# Oryza sativa Os03g0335300 protein (Os03g0335300)

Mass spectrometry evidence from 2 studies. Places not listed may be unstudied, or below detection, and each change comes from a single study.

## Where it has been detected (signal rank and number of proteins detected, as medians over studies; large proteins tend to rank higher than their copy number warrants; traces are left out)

seed; no. 1000 of 6000 (1 study)
leaf; no. 2200 of 7700 (2 studies, 1900 to 2400)

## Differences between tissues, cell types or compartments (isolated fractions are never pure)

seed vs leaf, in Oryza sativa: 2.3-fold higher (n=3)